gpb-2, Guanine nucleotide-binding protein subunit beta-2 in Caenorhabditis elegans

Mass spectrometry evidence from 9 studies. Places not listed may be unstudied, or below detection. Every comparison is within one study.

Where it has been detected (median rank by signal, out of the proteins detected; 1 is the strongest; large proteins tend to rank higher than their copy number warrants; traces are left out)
* L4 larva  #2300 of 6000 (1 study)
* young adult  #2400 of 5200 (2 studies, 2000 to 2800)
* whole organism  #3200 of 5100 (2 studies, 3000 to 3300)
* whole body  #3400 of 5300 (2 studies, 3200 to 3600)
* whole animal  #3500 of 5200 (2 studies, 2900 to 4100)

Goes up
* metformin (100 mM) vs untreated, in wild-type worms — whole wild-type Caenorhabditis elegans worms grown on E. coli — 1.5× (n=3)

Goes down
* added Sip1 vs no added chaperone — soluble fraction of lysate from non-synchronized hsp-17 deletion Caenorhabditis elegans heated at 37 °C — 1.7× (n=4)

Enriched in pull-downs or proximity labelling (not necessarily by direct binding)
* Sip1 pull-down vs pre-immune serum control, at 20 °C — antiserum co-immunoprecipitations from lysate of mixed-stage Caenorhabditis elegans worms — 2.9× (n=3)
* Sip1 pull-down vs pre-immune serum control, at 37 °C — antiserum co-immunoprecipitations from lysate of mixed-stage Caenorhabditis elegans worms — quantified only in Sip1 37 °C (n=3)
* Hsp16.2 pull-down vs pre-immune serum control, at 37 °C — antiserum co-immunoprecipitations from lysate of mixed-stage Caenorhabditis elegans worms — quantified only in Hsp16.2 37 °C (n=3)